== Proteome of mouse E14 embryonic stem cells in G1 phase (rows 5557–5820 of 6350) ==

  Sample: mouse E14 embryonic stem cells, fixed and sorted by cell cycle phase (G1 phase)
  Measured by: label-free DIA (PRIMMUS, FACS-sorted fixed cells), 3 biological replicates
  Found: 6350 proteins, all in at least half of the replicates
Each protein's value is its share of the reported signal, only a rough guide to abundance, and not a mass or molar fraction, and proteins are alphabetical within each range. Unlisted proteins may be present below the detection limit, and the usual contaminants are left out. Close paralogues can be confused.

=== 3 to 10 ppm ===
  Abcb8 Mitochondrial potassium channel ATP-binding subunit
  Abcc5 ATP-binding cassette sub-family C member 5
  Acot1 Acyl-coenzyme A thioesterase 1
  Acox3 Peroxisomal acyl-coenzyme A oxidase 3
  Aff1 AF4/FMR2 family member 1
  Agap1 Arf-GAP with GTPase, ANK repeat and PH domain-containing protein 1
  Agpat5 1-acyl-sn-glycerol-3-phosphate acyltransferase epsilon
  Alkbh8 tRNA (carboxymethyluridine(34)-5-O)-methyltransferase ALKBH8
  Amph Amphiphysin
  Ankrd10 Ankyrin repeat domain-containing protein 10
  Antkmt Adenine nucleotide translocase lysine N-methyltransferase
  Ap4s1 AP-4 complex subunit sigma-1
  Appbp2 Amyloid protein-binding protein 2
  Arfgef1 Brefeldin A-inhibited guanine nucleotide-exchange protein 1
  Arfrp1 ADP-ribosylation factor-related protein 1
  Arhgef12 Rho guanine nucleotide exchange factor 12
  Arid3a AT-rich interactive domain-containing protein 3A
  Arid4b AT-rich interactive domain-containing protein 4B
  Arl2bp ADP-ribosylation factor-like protein 2-binding protein
  Atf6b Cyclic AMP-dependent transcription factor ATF-6 beta
  Atf7 Cyclic AMP-dependent transcription factor ATF-7
  Atg14 Beclin 1-associated autophagy-related key regulator
  Atp9b Probable phospholipid-transporting ATPase IIB
  B3galt4 Beta-1,3-galactosyltransferase 4
  B3galt6 Beta-1,3-galactosyltransferase 6
  Banp Protein BANP
  Bard1 BRCA1-associated RING domain protein 1
  Bcap29 B-cell receptor-associated protein 29
  Bcl2l11 Bcl-2-like protein 11
  Bet1 BET1 homolog
  Birc2 Baculoviral IAP repeat-containing protein 2
  Bloc1s5 Biogenesis of lysosome-related organelles complex 1 subunit 5
  Bnip3l BCL2/adenovirus E1B 19 kDa protein-interacting protein 3-like
  Brap BRCA1-associated protein
  Brpf3 Bromodomain and PHD finger-containing protein 3
  Caap1 Caspase activity and apoptosis inhibitor 1
  Capn5 Calpain-5
  Capn7 Calpain-7
  Caskin2 Caskin-2
  Casp9 Caspase-9
  Cby1 Protein chibby homolog 1
  Ccdc186 Coiled-coil domain-containing protein 186
  Ccdc85c Coiled-coil domain-containing protein 85C
  Ccnd3 G1/S-specific cyclin-D3
  Cdc42ep1 Cdc42 effector protein 1
  Cdk10 Cyclin-dependent kinase 10
  Cenpk Centromere protein K
  Cenps Centromere protein S
  Cep97 Centrosomal protein of 97 kDa
  Cers6 Ceramide synthase 6
  Cfap418 Cilia- and flagella-associated protein 418
  Cibar1 CBY1-interacting BAR domain-containing protein 1
  Cisd3 CDGSH iron-sulfur domain-containing protein 3, mitochondrial
  Clcn7 H(+)/Cl(-) exchange transporter 7
  Cln5 Bis(monoacylglycero)phosphate synthase CLN5
  Cmip C-Maf-inducing protein
  Cnp 2',3'-cyclic-nucleotide 3'-phosphodiesterase
  Cnst Consortin
  Cntrl Centriolin
  Coq3 Ubiquinone biosynthesis O-methyltransferase, mitochondrial
  Coq8a Atypical kinase COQ8A, mitochondrial
  Cox19 Cytochrome c oxidase assembly protein COX19
  Cux1 Homeobox protein cut-like 1
  D1Pas1 Putative ATP-dependent RNA helicase Pl10
  Dalrd3 DALR anticodon-binding domain-containing protein 3
  Dapk1 Death-associated protein kinase 1
  Dcaf5 DDB1- and CUL4-associated factor 5
  Dclk2 Serine/threonine-protein kinase DCLK2
  Dennd2a DENN domain-containing protein 2A
  Dennd6a Protein DENND6A
  Depdc1b DEP domain-containing protein 1B
  Dhtkd1 2-oxoadipate dehydrogenase complex component E1
  Dis3l DIS3-like exonuclease 1
  Dmxl1 DmX-like protein 1
  Dnajc16 DnaJ homolog subfamily C member 16
  Dnajc6 Auxilin
  Dpp7 Dipeptidyl peptidase 2
  Dtx2 Probable E3 ubiquitin-protein ligase DTX2
  Dusp3 Dual specificity protein phosphatase 3
  Echdc1 Ethylmalonyl-CoA decarboxylase
  Egln1 Egl nine homolog 1
  Eme1 Structure-specific endonuclease subunit EME1
  Epg5 Ectopic P granules protein 5 homolog
  Ephb4 Ephrin type-B receptor 4
  Ercc6 DNA excision repair protein ERCC-6
  Etaa1 Ewing's tumor-associated antigen 1 homolog
  Fam25a Protein FAM25A
  Fars2 Phenylalanine--tRNA ligase, mitochondrial
  Fbxl12 F-box/LRR-repeat protein 12
  Fbxl6 F-box/LRR-repeat protein 6
  Frs2 Fibroblast growth factor receptor substrate 2
  Garnl3 GTPase-activating Rap/Ran-GAP domain-like protein 3
  Gde1 Glycerophosphodiester phosphodiesterase 1
  Ggh Gamma-glutamyl hydrolase
  Glce D-glucuronyl C5-epimerase
  Gmds GDP-mannose 4,6 dehydratase
  Gpat2 Glycerol-3-phosphate acyltransferase 2, mitochondrial
  Gpbp1l1 Vasculin-like protein 1
  Gpcpd1 Glycerophosphocholine phosphodiesterase GPCPD1
  Gprasp2 G-protein coupled receptor-associated sorting protein 2
  Heatr5a HEAT repeat-containing protein 5A
  Hes1 Transcription factor HES-1
  Hmbox1 Homeobox-containing protein 1
  Hmgcr 3-hydroxy-3-methylglutaryl-coenzyme A reductase
  Icmt Protein-S-isoprenylcysteine O-methyltransferase
  Ift172 Intraflagellar transport protein 172 homolog
  Ino80c INO80 complex subunit C
  Iqsec1 IQ motif and SEC7 domain-containing protein 1
  Itpka Inositol-trisphosphate 3-kinase A
  Kat2a Histone acetyltransferase KAT2A
  Kazn Kazrin
  Kctd20 BTB/POZ domain-containing protein KCTD20
  Kif13a Kinesin-like protein KIF13A
  Klf8 Krueppel-like factor 8
  Klhl11 Kelch-like protein 11
  Klhl12 Kelch-like protein 12
  Kmt2a Histone-lysine N-methyltransferase 2A
  Knl1 Outer kinetochore KNL1 complex subunit KNL1
  Kptn KICSTOR complex protein kaptin
  Lamtor4 Ragulator complex protein LAMTOR4
  Leng1 Leukocyte receptor cluster member 1 homolog
  Lpin3 Phosphatidate phosphatase LPIN3
  Lrrc20 Leucine-rich repeat-containing protein 20
  Lrrc41 Leucine-rich repeat-containing protein 41
  Lsm10 U7 snRNA-associated Sm-like protein LSm10
  Madd MAP kinase-activating death domain protein
  Map4k1 Mitogen-activated protein kinase kinase kinase kinase 1
  Maz Myc-associated zinc finger protein
  Mbd2 Methyl-CpG-binding domain protein 2
  Mettl26 Methyltransferase-like 26
  Mier3 Mesoderm induction early response protein 3
  Miga1 Mitoguardin 1
  Mllt11 Protein AF1q
  Mmaa Methylmalonic aciduria type A homolog, mitochondrial
  Mmgt1 ER membrane protein complex subunit 5
  Mospd2 Motile sperm domain-containing protein 2
  Mplkip M-phase-specific PLK1-interacting protein
  Mrnip MRN complex-interacting protein
  Mtfr2 Mitochondrial fission regulator 2
  Mus81 Structure-specific endonuclease subunit MUS81
  Mutyh Adenine DNA glycosylase
  Mvk Mevalonate kinase
  Myl6b Myosin light chain 6B
  Naa38 N-alpha-acetyltransferase 38, NatC auxiliary subunit
  Ncoa2 Nuclear receptor coactivator 2
  Ncoa6 Nuclear receptor coactivator 6
  Ndufaf6 NADH dehydrogenase (ubiquinone) complex I, assembly factor 6
  Nefh Neurofilament heavy polypeptide
  Nf2 Merlin
  Nfat5 Nuclear factor of activated T-cells 5
  Notch2 Neurogenic locus notch homolog protein 2
  Npc1 NPC intracellular cholesterol transporter 1
  Npepl1 Probable aminopeptidase NPEPL1
  Nprl3 GATOR1 complex protein NPRL3
  Nthl1 Endonuclease III-like protein 1
  Nucb2 Nucleobindin-2
  Oas1a 2'-5'-oligoadenylate synthase 1A
  Ocrl Inositol polyphosphate 5-phosphatase OCRL
  Otud5 OTU domain-containing protein 5
  Otud7b OTU domain-containing protein 7B
  Parp14 Protein mono-ADP-ribosyltransferase PARP14
  Pars2 Probable proline--tRNA ligase, mitochondrial
  Pcbp4 Poly(rC)-binding protein 4
  Pdcd7 Programmed cell death protein 7
  Pdss2 All trans-polyprenyl-diphosphate synthase PDSS2
  Pea15 Astrocytic phosphoprotein PEA-15
  Peg3 Paternally-expressed gene 3 protein
  Pfn2 Profilin-2
  Pgghg Protein-glucosylgalactosylhydroxylysine glucosidase
  Pggt1b Geranylgeranyl transferase type-1 subunit beta
  Pgpep1 Pyroglutamyl-peptidase 1
  Phf21a PHD finger protein 21A
  Pik3r2 Phosphatidylinositol 3-kinase regulatory subunit beta
  Pip5k1a Phosphatidylinositol 4-phosphate 5-kinase type-1 alpha
  Pklr Pyruvate kinase PKLR
  Plekhg3 Pleckstrin homology domain-containing family G member 3
  Plscr3 Phospholipid scramblase 3
  Pnkd Probable thioesterase PNKD
  Pnpo Pyridoxine-5'-phosphate oxidase
  Pot1 Protection of telomeres protein 1
  Ppfibp2 Liprin-beta-2
  Ppp2r3d Serine/threonine-protein phosphatase 2A regulatory subunit B'' subunit delta
  Prdm15 PR domain zinc finger protein 15
  Pten Phosphatidylinositol 3,4,5-trisphosphate 3-phosphatase and dual-specificity protein phosphatase PTEN
  Q91WD4 UPF0415 protein C7orf25 homolog
  R3hcc1 R3H and coiled-coil domain-containing protein 1
  R3hdm4 R3H domain-containing protein 4
  Rad51c DNA repair protein RAD51 homolog 3
  Rap2b Ras-related protein Rap-2b
  Rasa2 Ras GTPase-activating protein 2
  Retreg2 Reticulophagy regulator 2
  Rexo1 RNA exonuclease 1 homolog
  Rnf26 E3 ubiquitin-protein ligase RNF26
  Rtel1 Regulator of telomere elongation helicase 1
  Rtn4ip1 NAD(P)H oxidoreductase RTN4IP1, mitochondrial
  Rusf1 RUS family member 1
  Rwdd2b RWD domain-containing protein 2B
  Sap30 Histone deacetylase complex subunit SAP30
  Sapcd2 Suppressor APC domain-containing protein 2
  Scamp2 Secretory carrier-associated membrane protein 2
  Scarb1 Scavenger receptor class B member 1
  Scrn1 Secernin-1
  Senp2 Sentrin-specific protease 2
  Sharpin Sharpin
  Shprh E3 ubiquitin-protein ligase SHPRH
  Shroom3 Protein Shroom3
  Sipa1l1 Signal-induced proliferation-associated 1-like protein 1
  Sirt5 NAD-dependent protein deacylase sirtuin-5, mitochondrial
  Slc25a32 Solute carrier family 25 member 32
  Slc29a3 Equilibrative nucleoside transporter 3
  Slc30a2 Proton-coupled zinc antiporter SLC30A2
  Slc44a2 Choline transporter-like protein 2
  Smarca1 SWI/SNF-related matrix-associated actin-dependent regulator of chromatin subfamily A member 1
  Smim12 Small integral membrane protein 12
  Smim8 Small integral membrane protein 8
  Snx21 Sorting nexin-21
  Soat1 Sterol O-acyltransferase 1
  Sohlh2 Spermatogenesis- and oogenesis-specific basic helix-loop-helix-containing protein 2
  Sorbs1 Sorbin and SH3 domain-containing protein 1
  Spag9 C-Jun-amino-terminal kinase-interacting protein 4
  Spdl1 Protein Spindly
  Spry2 Protein sprouty homolog 2
  Stim2 Stromal interaction molecule 2
  Stk11ip Serine/threonine-protein kinase 11-interacting protein
  Stk31 Serine/threonine-protein kinase 31
  Stx16 Syntaxin-16
  Stx6 Syntaxin-6
  Tada2a Transcriptional adapter 2-alpha
  Talpid3 Protein TALPID3
  Tasor2 Protein TASOR 2
  Tbcel Tubulin-specific chaperone cofactor E-like protein
  Tceal8 Transcription elongation factor A protein-like 8
  Thap12 52 kDa repressor of the inhibitor of the protein kinase
  Thap4 Peroxynitrite isomerase THAP4
  Tmbim6 Bax inhibitor 1
  Tmem120a Transmembrane protein 120A
  Tmem160 Transmembrane protein 160
  Tmem222 Transmembrane protein 222
  Tmem242 Transmembrane protein 242
  Tmem79 Transmembrane protein 79
  Tor3a Torsin-3A
  Tpgs1 Tubulin polyglutamylase complex subunit 1
  Traf3ip1 TRAF3-interacting protein 1
  Traf4 TNF receptor-associated factor 4
  Traf7 E3 ubiquitin-protein ligase TRAF7
  Trmt13 tRNA:m(4)X modification enzyme TRM13 homolog
  Tsc22d1 TSC22 domain family protein 1
  Ttl Tubulin--tyrosine ligase
  Ubtd2 Ubiquitin domain-containing protein 2
  Usb1 U6 snRNA phosphodiesterase 1
  Usp11 Ubiquitin carboxyl-terminal hydrolase 11
  Usp3 Ubiquitin carboxyl-terminal hydrolase 3
  Uxs1 UDP-glucuronic acid decarboxylase 1
  Wdr47 WD repeat-containing protein 47
  Wdr83 WD repeat domain-containing protein 83
  Whr1 Winged helix repair factor 1
  Xiap E3 ubiquitin-protein ligase XIAP
  Ydjc Carbohydrate deacetylase
  Zbtb45 Zinc finger and BTB domain-containing protein 45
  Zfyve26 Zinc finger FYVE domain-containing protein 26
  Zic3 Zinc finger protein ZIC 3
  Zmiz1 Zinc finger MIZ domain-containing protein 1
  Zmym5 Zinc finger MYM-type protein 5
  Znf687 Zinc finger protein 687